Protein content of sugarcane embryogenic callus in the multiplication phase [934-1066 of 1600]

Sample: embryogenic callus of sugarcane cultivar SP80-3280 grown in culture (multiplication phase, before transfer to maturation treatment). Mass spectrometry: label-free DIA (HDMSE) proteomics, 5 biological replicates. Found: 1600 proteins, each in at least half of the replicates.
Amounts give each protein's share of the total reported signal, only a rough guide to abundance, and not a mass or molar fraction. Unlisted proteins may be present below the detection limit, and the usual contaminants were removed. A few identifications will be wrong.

Rank	Gene or accession	Description	Abundance (ppm)
934	Sspon.02G0002180-3C	NADH dehydrogenase [ubiquinone] flavoprotein 1, mitochondrial	240
935	Sspon.07G0004610-1A	sulfite reductase [ferredoxin], chloroplastic	230
936	Sspon.03G0035010-1B	transcription factor Pur-alpha 1	230
937	Sspon.06G0002220-1A	myosin heavy chain-related	230
938	Sspon.04G0017360-1A	glyceraldehyde-3-phosphate dehydrogenase, cytosolic	230
939	Sspon.01G0063130-1D	protein NUCLEAR FUSION DEFECTIVE 2	230
940	Sspon.04G0017070-1A	calmodulin-binding protein 60 B-like	230
941	Sspon.04G0016560-1A	Kynurenine formamidase	230
942	Sspon.06G0003280-1P	ankyrin repeat domain-containing protein 2A	230
943	Sspon.07G0011510-4D	Heat shock 70 kDa protein 14	230
944	Sspon.03G0016320-1A	coatomer subunit beta-2	230
945	Sspon.02G0007510-1A	beta-ureidopropionase	230
946	Sspon.01G0024520-1A	5-methyltetrahydropteroyltriglutamate--homocysteine methyltransferase 1	230
947	Sspon.06G0019200-2D	putative nitronate monooxygenase	230
948	Sspon.06G0009260-2B	probable gamma-aminobutyrate transaminase 3, mitochondrial	230
949	Sspon.05G0018290-1A	calcium-dependent protein kinase 24	230
950	Sspon.01G0021320-1T	heat shock 70 kDa protein, mitochondrial	230
951	Sspon.01G0019920-2B	probable prefoldin subunit 5	230
952	Sspon.07G0007390-2P	Putative patellin family protein	230
953	Sspon.01G0005630-1A	mitochondrial outer membrane protein porin 5	230
954	Sspon.01G0027140-2C	actin-1	230
955	Sspon.02G0050670-1C	glutathionine S-transferase	230
956	Sspon.01G0002060-1A	NHP2-like protein 1	230
957	Sspon.03G0020730-3D	histone H2B-like	230
958	Sspon.06G0009580-1A	Obg-like ATPase 1	230
959	Sspon.04G0000870-2B	alcohol dehydrogenase class-3	230
960	Sspon.07G0011900-2B	transketolase, chloroplastic	230
961	Sspon.07G0010820-2P	probable lactoylglutathione lyase, chloroplastic	220
962	Sspon.05G0020400-3P	alpha-L-arabinofuranosidase 1	220
963	Sspon.02G0023390-2P	60S ribosomal protein L4-1	220
964	Sspon.01G0001120-1A	subtilisin-like protease SBT1.2	220
965	Sspon.01G0055530-1C	proteasome subunit alpha type-2	220
966	Sspon.03G0004290-1P	phosphoglycerate kinase, chloroplastic	220
967	Sspon.01G0025350-1A	plasma membrane ATPase 1	220
968	Sspon.02G0026050-2B	Glutamate--glyoxylate aminotransferase 1	220
969	Sspon.01G0018000-1A	GDP-mannose 3,5-epimerase 1	220
970	Sspon.03G0022020-1P	ubiquitin carboxyl-terminal hydrolase 14	220
971	Sspon.07G0007080-1A	soluble inorganic pyrophosphatase	220
972	Sspon.05G0018140-2C	Dirigent protein 21	220
973	Sspon.05G0029720-1B	Alba DNA/RNA-binding protein	220
974	Sspon.06G0003710-2B	sorbitol dehydrogenase	220
975	Sspon.02G0040990-1B	Eukaryotic translation initiation factor 3 subunit E	220
976	Sspon.01G0026820-1A	coatomer subunit alpha-3	220
977	Sspon.04G0008380-3D	DExH-box ATP-dependent RNA helicase DExH17	220
978	Sspon.02G0040450-1B	prohibitin-2, mitochondrial	220
979	Sspon.08G0024140-1P	predicted protein	220
980	Sspon.01G0029600-1A	ferredoxin--NADP reductase, root isozyme, chloroplastic	220
981	Sspon.06G0022730-1B	Dolichyl-diphosphooligosaccharide--protein glycosyltransferase subunit 2	220
982	Sspon.07G0011920-2B	NADH dehydrogenase [ubiquinone] 1 alpha subcomplex subunit 2	220
983	Sspon.04G0004530-2D	aspartyl protease family protein At5g10770	220
984	Sspon.06G0022750-2C	11 kDa late embryogenesis abundant protein	220
985	Sspon.06G0010720-2B	ramosa 1 enhancer locus 2	220
986	Sspon.02G0006720-2B	calcium-dependent protein kinase 2	220
987	Sspon.03G0022050-3C	2-hydroxyacyl-CoA lyase	220
988	Sspon.07G0004610-2B	sulfite reductase [ferredoxin], chloroplastic	220
989	Sspon.04G0011260-1A	acetyl-coenzyme A synthetase, chloroplastic/glyoxysomal	210
990	Sspon.02G0018050-3D	dolichyl-diphosphooligosaccharide--protein glycosyltransferase 48 kDa subunit	210
991	Sspon.02G0003400-2B	alanine aminotransferase 2	210
992	Sspon.08G0009820-3C	binding	210
993	Sspon.02G0015440-1A	probable acyl-activating enzyme 17, peroxisomal isoform X1	210
994	Sspon.03G0032120-3D	putative glycosyltransferase	210
995	Sspon.03G0011640-1A	putative inactive receptor kinase	210
996	Sspon.01G0030710-2P	Cytochrome b-c1 complex subunit 7	210
997	Sspon.05G0012370-4D	chaperone protein ClpC1, chloroplastic	210
998	Sspon.02G0021880-1P	peroxidase 1	210
999	Sspon.03G0022100-1A	aromatic aminotransferase ISS1	210
1000	Sspon.03G0024550-1A	P-loop containing nucleoside triphosphate hydrolase superfamily protein	210
1001	Sspon.07G0012880-1A	phenylalanine--tRNA ligase beta subunit, cytoplasmic	210
1002	Sspon.03G0007570-1A	NADH-ubiquinone oxidoreductase 20 kDa subunit	210
1003	Sspon.05G0001970-3D	Plasma membrane ATPase	210
1004	Sspon.04G0011890-2B	ubiquitin-associated (UBA)/TS-N domain-containing protein	210
1005	Sspon.01G0032980-1A	U2 small nuclear ribonucleoprotein A'	210
1006	Sspon.04G0014380-1A	Phosphoenolpyruvate carboxylase isoform 1	210
1007	Sspon.07G0002670-1P	guanine nucleotide-binding protein subunit beta-like protein A	210
1008	Sspon.07G0023130-1B	aldose reductase	210
1009	Sspon.05G0002010-1A	putative glucose-6-phosphate 1-epimerase	210
1010	Sspon.05G0013460-1A	primary amine oxidase	210
1011	Sspon.04G0024950-1B	glycine-rich cell wall structural protein precursor	210
1012	Sspon.04G0003870-4D	formin-like protein 16	210
1013	Sspon.07G0020390-3D	putative disease resistance protein RGA1	210
1014	Sspon.05G0007530-1A	polyadenylate-binding protein 2	210
1015	Sspon.01G0002010-1A	Glutathione S-transferase F11	210
1016	Sspon.02G0029050-4D	osmotin-like protein	210
1017	Sspon.06G0002940-1A	ubiquitin thioesterase otubain-like	200
1018	Sspon.01G0006300-2B	glucan endo-1,3-beta-glucosidase 3	200
1019	Sspon.01G0043700-1B	putative polyprotein	200
1020	Sspon.07G0005080-1P	cysteine proteinase inhibitor	200
1021	Sspon.03G0000580-1A	dolichyl-diphosphooligosaccharide--protein glycosyltransferase subunit 2	200
1022	Sspon.01G0017210-1A	alanine aminotransferase 2	200
1023	Sspon.05G0029670-1B	Clathrin, heavy chain	200
1024	Sspon.05G0020020-1T	putative calcium-binding protein CML49	200
1025	Sspon.01G0050630-1P	catalase isozyme 2	200
1026	Sspon.01G0037570-1B	methyl-CpG-binding domain-containing protein 11	200
1027	Sspon.04G0011690-1A	isoleucine--tRNA ligase, cytoplasmic	200
1028	Sspon.03G0009530-1P	predicted protein	200
1029	Sspon.01G0045300-2C	probable N-acetyl-gamma-glutamyl-phosphate reductase, chloroplastic isoform X1	200
1030	Sspon.07G0011520-1A	Heat shock protein 4	200
1031	Sspon.04G0020870-1A	BAG family molecular chaperone regulator 7	200
1032	Sspon.02G0001340-1A	V-type proton ATPase subunit F	200
1033	Sspon.01G0000620-2B	actin-related protein 4	200
1034	Sspon.02G0045790-2C	Retrovirus-related Pol polyprotein LINE-1	200
1035	Sspon.03G0010960-1A	protein SGT1 homolog	200
1036	Sspon.03G0010210-1A	malate dehydrogenase, mitochondrial	200
1037	Sspon.01G0007880-1A	17.9 kDa class I heat shock protein	200
1038	Sspon.01G0033570-1A	Protein EXPORTIN 1A	200
1039	Sspon.01G0009280-1A	fumarate hydratase 1, mitochondrial-like	200
1040	Sspon.06G0016170-1A	GDP-mannose 3,5-epimerase 2	200
1041	Sspon.01G0032240-1A	Protein TolB	200
1042	Sspon.01G0006700-1A	protein TPR3 isoform X1	200
1043	Sspon.06G0012450-2B	Programmed cell death protein 4	200
1044	Sspon.02G0020990-2B	ras-related protein RABA2a	200
1045	Sspon.03G0018740-1A	acetyl-CoA acetyltransferase, cytosolic 1-like isoform X2	200
1046	Sspon.03G0013240-1A	PITH domain-containing protein 1	200
1047	Sspon.04G0001490-1P	ATPase 6, plasma membrane-type-like	200
1048	Sspon.04G0014970-1A	Dihydrolipoyllysine-residue acetyltransferase component 2 of pyruvate dehydrogenase complex mitochondrial	200
1049	Sspon.07G0011030-1A	mitochondrial dicarboxylate/tricarboxylate transporter DTC	200
1050	Sspon.01G0020210-1A	alpha-galactosidase isoform X1	200
1051	Sspon.05G0014530-4D	putative dirigent protein	200
1052	Sspon.05G0013190-1A	eukaryotic translation initiation factor 3 subunit H	200
1053	Sspon.04G0001470-1A	aspartate aminotransferase, chloroplastic	200
1054	Sspon.01G0032350-1A	prohibitin-1, mitochondrial-like	200
1055	Sspon.08G0016920-2B	peroxisomal membrane protein 11-5	190
1056	Sspon.06G0004970-2B	activator of 90 kDa heat shock protein ATPase homolog 1	190
1057	Sspon.07G0025720-1P	Calcium-dependent lipid-binding (CaLB domain) family protein	190
1058	Sspon.01G0038980-1B	RNA-binding (RRM/RBD/RNP motifs) family protein	190
1059	Sspon.07G0007120-2B	polypyrimidine tract-binding protein homolog 3	190
1060	Sspon.05G0006050-1A	Glutamate dehydrogenase 2, mitochondrial	190
1061	Sspon.03G0022700-2B	AChain A, Cytokinin Dehydrogenase 1	190
1062	Sspon.04G0025860-1B	60S ribosomal protein L35	190
1063	Sspon.01G0042010-1P	probable NADH dehydrogenase [ubiquinone] 1 alpha subcomplex subunit 5, mitochondrial	190
1064	Sspon.08G0025980-2D	40S ribosomal protein S14	190
1065	Sspon.01G0018100-1A	BTB/POZ and MATH domain-containing protein 2	190
1066	Sspon.03G0019150-3C	eukaryotic translation initiation factor 3 subunit A	190